## Mus musculus Superkiller complex protein 3 (Skic3)

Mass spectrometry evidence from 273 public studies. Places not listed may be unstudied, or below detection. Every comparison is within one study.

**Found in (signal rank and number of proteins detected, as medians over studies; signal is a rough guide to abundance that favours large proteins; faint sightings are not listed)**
- MH22a cells: no. 370 of 6300 (1 study)
- N9 microglia: no. 440 of 6300 (1 study)
- cortical astrocytes: no. 630 of 6500 (1 study)
- NSC-34 cells: no. 710 of 6300 (1 study)
- lymph node T cells: no. 920 of 7000 (1 study)
- ML-1 cells: no. 930 of 7000 (1 study)
- LLC cells: no. 960 of 5500 (1 study)
- lung fibroblasts: no. 1100 of 7100 (1 study)
- Th2 cells: no. 1300 of 7200 (2 studies, 1200 to 1400)
- B16 cells: no. 1200 of 5600 (1 study)
- B cells: no. 1400 of 6800 (2 studies, 640 to 2300)
- quadriceps muscle: no. 1200 of 4200 (2 studies, 280 to 2100)
- pancreas: no. 1700 of 7900 (1 study)
- Hepa 1-6 cells: no. 1700 of 7800 (1 study)
- pancreatic islets: no. 1500 of 5900 (3 studies, 1200 to 1800)
- Th17 cells: no. 1600 of 6000 (1 study)
- glomeruli: no. 2100 of 9700 (1 study)
- blood progenitor cells: no. 2000 of 8300 (1 study)
- mini-oocytes: no. 1800 of 6000 (1 study)
- ileum: no. 1800 of 6100 (1 study)
- cytotoxic T cells: no. 1900 of 6600 (5 studies, 1700 to 2100)
- proximal colon: no. 1800 of 5900 (1 study)
- distal colon: no. 1800 of 6000 (1 study)
- preCFU-E bone marrow progenitors: no. 1600 of 4400 (1 study)
- visceral adipose tissue: no. 2200 of 8700 (1 study)
- skin fibroblasts: no. 1800 of 5400 (1 study)
- reticulocytes: no. 1100 of 2000 (1 study)
- midbrain: no. 1700 of 5100 (1 study)
- thalamus: no. 2300 of 8800 (1 study)
- preMegE bone marrow progenitors: no. 1600 of 4200 (1 study)
- full-grown oocytes: no. 1600 of 4200 (1 study)
- subcutaneous adipose tissue: no. 2300 of 8700 (1 study)
- activated B cells: no. 2200 of 7800 (2 studies, 2000 to 2500)
- LM3 cells: no. 2000 of 5800 (1 study)
- CD8+ T cells: no. 2100 of 6800 (8 studies, middle half 1700 to 2600)
- podocytes: no. 1900 of 5500 (2 studies, 1500 to 2400)
- liver sinusoidal endothelial cells: no. 2100 of 6500 (1 study)
- liver endothelial cells: no. 1700 of 4100 (1 study)
- embryonic fibroblasts: no. 2200 of 6500 (11 studies, middle half 1500 to 2400)
- neocortex: no. 1900 of 5100 (1 study)
- iKras PDAC cells: no. 1900 of 5100 (1 study)
- forebrain: no. 2400 of 7600 (1 study)
- fibroblasts: no. 2200 of 6400 (2 studies, 1500 to 2900)
- anterior presomitic mesoderm: no. 2400 of 7500 (1 study)
- CD4+ T cells: no. 2300 of 7100 (6 studies, 2100 to 3300)
- somites: no. 2400 of 7500 (1 study)
- IMG microglial cells: no. 2500 of 7700 (2 studies, 2300 to 2700)
- oocytes: no. 1300 of 2000 (1 study)
- neuroblastoma tumor: no. 2600 of 8200 (2 studies, 960 to 4200)
- T cells: no. 2300 of 6100 (3 studies, 1900 to 2900)
- bEnd.3 cells: no. 2200 of 5600 (1 study)
- hepatocytes: no. 2600 of 7700 (2 studies, 1600 to 3600)
- NIH-3T3 cells: no. 2200 of 5500 (4 studies, 820 to 2600)
- Paneth cells: no. 2000 of 4600 (1 study)
- NCU10K cells: no. 1800 of 3600 (1 study)
- Paneth cells (Mus musculus with Salmonella enterica): no. 2100 of 4600 (1 study)
- cancer-associated fibroblasts: no. 2300 of 5500 (1 study)
- posterior presomitic mesoderm: no. 2600 of 7400 (1 study)
- Ba/F3 cells: no. 2200 of 5300 (2 studies, 1800 to 2700)
- CGR8 cells: no. 2400 of 6000 (1 study)
- pluripotent stem cells: no. 2600 of 7000 (1 study)
- embryonic stem cells: no. 2200 of 5000 (14 studies, middle half 1800 to 2700)
- CT26 cells: no. 1400 of 2100 (1 study)
- preosteoclasts: no. 2300 of 5600 (1 study)
- spleen B cells: no. 2500 of 5900 (2 studies, 2400 to 2500)
- nucleus pulposus: no. 2100 of 4300 (1 study)
- AML cells: no. 2400 of 5600 (1 study)
- immortalized bone marrow-derived macrophages: no. 2200 of 4800 (2 studies, 1800 to 2700)
- naive CD8+ T cells: no. 2300 of 4700 (2 studies, 2100 to 2500)
- liver: no. 2500 of 5700 (34 studies, middle half 1700 to 3000)
- gastruloids: no. 2400 of 5000 (1 study)
- spleen: no. 3000 of 7900 (4 studies, 1900 to 4400)
- thymus: no. 3000 of 8000 (1 study)
- MIN6 cells: no. 3100 of 8300 (1 study)
- glomerular endothelial cells: no. 2200 of 4000 (1 study)
- C2C12 cells: no. 2700 of 6100 (2 studies, 2600 to 2700)
- T-cell blasts: no. 2200 of 4100 (1 study)
- primary neurons: no. 3300 of 9200 (1 study)
- heart left ventricle: no. 2500 of 5100 (2 studies, 2400 to 2700)
- cortical neurons: no. 3100 of 7700 (2 studies, 2400 to 3900)
- striatum: no. 3000 of 7200 (4 studies, 1400 to 5300)
- glomerulus: no. 2300 of 4200 (1 study)
- stomach: no. 3100 of 7700 (3 studies, 3000 to 4000)
- kidney glomerulus: no. 3400 of 8800 (1 study)
- thoracic aorta: no. 3200 of 7900 (1 study)
- head: no. 2700 of 5800 (1 study)
- hippocampus: no. 3000 of 6800 (8 studies, middle half 2800 to 3300)
- spinal cord neural stem cells: no. 2700 of 5400 (1 study)
- lung: no. 3000 of 6600 (10 studies, middle half 2900 to 3800)
- spinal cord macrophages: no. 3400 of 8400 (1 study)
- spleen T cells: no. 2100 of 3300 (1 study)
- embryo: no. 2900 of 5700 (1 study)
- brown adipose tissue: no. 2900 of 6000 (3 studies, 1700 to 3200)
- right atrium: no. 2800 of 5500 (2 studies, 2800 to 2900)
- bone marrow-derived macrophages: no. 3000 of 6200 (4 studies, 1900 to 4300)
- heart: no. 3000 of 6000 (5 studies, 1400 to 4700)
- blood basophils: no. 2400 of 3700 (1 study)
- brain: no. 3200 of 6600 (19 studies, middle half 2700 to 4000)
- intestine: no. 3200 of 6200 (2 studies, 2000 to 4300)
- lung neutrophils: no. 2600 of 4200 (1 study)
- subcutaneous white adipose tissue: no. 3400 of 7100 (2 studies, 2800 to 4000)
- Hoxb8 progenitor cells: no. 2800 of 4800 (1 study)
- BV-2 cells: no. 3400 of 7100 (2 studies, 2800 to 4000)
- left atrium: no. 3000 of 5300 (2 studies, 2900 to 3100)
- peritoneal exudate cells: no. 2800 of 4700 (1 study)
- pelvis: no. 3200 of 6100 (1 study)
- cortical cultures (Mus musculus with Human alphaherpesvirus 1): no. 2600 of 4100 (1 study)
- adipose tissue: no. 3300 of 6500 (1 study)
- colon: no. 3200 of 6100 (4 studies, 2300 to 4200)
- left ventricle: no. 2900 of 4900 (3 studies, 1700 to 3300)
- kidney medullary cells: no. 2700 of 4200 (1 study)
- peritoneal macrophages: no. 3400 of 6800 (1 study)
- cortical cultures: no. 2700 of 4200 (1 study)
- spermatogonia: no. 2900 of 4600 (1 study)
- bone marrow neutrophils: no. 2800 of 4200 (1 study)
- prefrontal cortex: no. 3400 of 6300 (2 studies, 3100 to 3600)
- small intestine: no. 3300 of 6000 (2 studies, 2800 to 3900)
- AML12 cells: no. 2800 of 4100 (1 study)
- pancreatic cancer cells: no. 3600 of 7100 (1 study)
- right ventricle: no. 3000 of 4900 (3 studies, 3000 to 3300)
- lung adenocarcinoma cells: no. 3200 of 5500 (1 study)
- kidney: no. 3700 of 7400 (6 studies, 1900 to 4500)
- aorta: no. 3000 of 4600 (2 studies, 2700 to 3300)
- large intestine: no. 3800 of 7300 (1 study)
- primary myoblasts: no. 3500 of 6000 (1 study)
- bone marrow monocytes: no. 2900 of 4200 (1 study)
- small cell lung cancer cells: no. 3400 of 5700 (1 study)
- marginal zone B cells: no. 3200 of 4900 (1 study)
- splenic marginal zone B cells: no. 3200 of 4900 (1 study)
- cortex: no. 3800 of 6700 (1 study)
- mIMCD-3 cells: no. 3200 of 4700 (1 study)
- blood myeloid cells: no. 3600 of 6000 (1 study)
- brain endothelial cells: no. 4000 of 7200 (1 study)
- pancreatic epithelial cells: no. 3500 of 5400 (1 study)
- hepatoma cells: no. 4400 of 8600 (1 study)
- bone marrow: no. 4100 of 7600 (2 studies, 3500 to 4800)
- kidney tubules: no. 3700 of 6100 (2 studies, 3100 to 4300)
- testis: no. 4200 of 7800 (4 studies, 3300 to 5000)
- small intestine epithelium: no. 3300 of 4900 (1 study)
- bone marrow inflammatory monocytes: no. 3900 of 6700 (1 study)
- hematopoietic progenitor cells: no. 3900 of 6600 (1 study)
- microglia: no. 4100 of 7200 (2 studies, 3800 to 4400)
- hypothalamus: no. 4000 of 6700 (2 studies, 3900 to 4100)
- spinal cord stem cell cultures: no. 3400 of 4900 (1 study)
- gonadal white adipocytes: no. 4300 of 7600 (1 study)
- retina: no. 3900 of 5900 (4 studies, 3100 to 5200)
- femur: no. 4000 of 6200 (1 study)
- gonadal adipose tissue: no. 4100 of 6400 (1 study)
- hippocampal neurons: no. 4400 of 7300 (2 studies, 4400 to 4500)
- intestinal epithelial cells: no. 4400 of 7300 (1 study)
- cultured microglia: no. 4400 of 7000 (1 study)
- splenic red pulp macrophages: no. 4200 of 6400 (1 study)
- forearm bone: no. 4300 of 6400 (1 study)
- cerebellum: no. 4400 of 6700 (2 studies, 4200 to 4600)
- ovary: no. 5300 of 7900 (1 study)

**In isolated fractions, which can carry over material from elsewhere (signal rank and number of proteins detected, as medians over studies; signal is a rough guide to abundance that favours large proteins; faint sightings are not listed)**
- brain endothelial cells, extracellular vesicles: no. 200 of 4900 (1 study)
- neocortex, polysomes: no. 210 of 2000 (1 study)
- J774 macrophages, light membranes: no. 650 of 3100 (1 study)
- heart left ventricle, soluble fraction: no. 1400 of 5500 (1 study)
- liver, cytoplasm: no. 1700 of 6600 (1 study)
- bone marrow, membranes: no. 2100 of 8500 (1 study)
- bone marrow, cytoplasm: no. 1900 of 7300 (1 study)
- embryonic stem cells, chromatin: no. 2100 of 7900 (1 study)
- cerebral cortex, synaptoneurosomes: no. 2500 of 8600 (1 study)

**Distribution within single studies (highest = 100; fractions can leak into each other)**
- BV-2 cells 100, cultured microglia 26, microglia 26

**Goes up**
- B cells purified from lymph nodes of adult C57BL/6 mice | anti-IgM + anti-CD40 (40 h) vs naive | 1.6x (n=3)
- hypothalamus of male diet-induced obese C57BL/6J mice | GLP-1RA vs vehicle | 1.9x (n=5)
- hypothalamus of male diet-induced obese C57BL/6J mice | GLP-1RA/tesaglitazar conjugate vs vehicle | 1.6x (n=5)
- immortalized bone-marrow-derived macrophages from mice | Pam3CSK4 (100 ng/mL, 6 h) vs untreated | 1.8x (n=3)
- immortalized bone-marrow-derived macrophages from mice | extracellular lipid IVa vs extracellular Kdo2-lipid A (1 ng/mL, 24 h) | 2x (n=3)

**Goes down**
- mouse C3H10T1/2 cells | Acly shRNA knockdown vs control | 1.9x (n=3)
- mouse embryonic fibroblasts and early iPSC colonies during reprogramming with Yamanaka factors | CYLD-deficient vs wild-type, day 4 of reprogramming | 1.6x (n=3)
- mouse embryonic stem cell-derived gastruloids | 120 h vs 0 h | 1.5x (n=3)
- kidney of adult mice | unilateral ureteral obstruction vs sham operation | 1.6x (n=5)
- matrix vesicles isolated from extracellular matrix of MC3T3-E1 mouse osteoblast cultures | day 21 vs day 7 of osteogenic differentiation | 1.5x (n=3)
- mouse MH22a hepatoma cells | tirapazamine-resistant subline (kept in 5 µM tirapazamine) vs parental line | 1.8x (n=3)
- neocortex lysate of CD-1 mice | E15.5 vs E14 | 1.6x (n=3)
- neocortex lysate of CD-1 mice | P0 vs E17 | 6x (n=3)

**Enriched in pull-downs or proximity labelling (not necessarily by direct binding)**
- anti-FLAG pull-downs from Eif4a2-knockout mouse embryonic stem cells | FLAG-Eif4a2 PTC pull-down vs empty FLAG vector | quantified only in Eif4a2 PTC (n=3)
- TRAP eluates from hearts of RiboTag mice | HA ribosome pull-down vs control without HA, after transverse aortic constriction | quantified only in TAC HA (n=4)
- benzonase-treated chromatin immunoprecipitates from formaldehyde-crosslinked liver of C57BL/6N mice | BMAL1 pull-down vs IgG control, with benzonase | 2.1x (n=4)

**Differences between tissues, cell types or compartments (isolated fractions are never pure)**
- Mus musculus nuclear extract | kidney vs liver, ZT4 | 1.8x lower (n=3)
- Mus musculus nuclear extract | kidney vs liver, ZT7 | 1.7x lower (n=3)
- Mus musculus | liver vs brain | 1.3x higher (n=2)
- Mus musculus nuclear extract | lung vs liver, ZT7 | 2.1x lower (n=3)
- Mus musculus | pDC vs cDC1 | 2.4x higher (n=4)
- heart tissue of mice | right atrium vs right ventricle | 1.8x higher (n=3)
- Mus musculus T-cell blasts | TIS vs parental cell lysate | 9x lower (n=3)
- Mus musculus T-cell blasts | TIS vs parental cell lysate | 29x lower (n=3)
- Mus musculus T-cell blasts | exosomes vs parental cell lysate | 11x lower (n=3)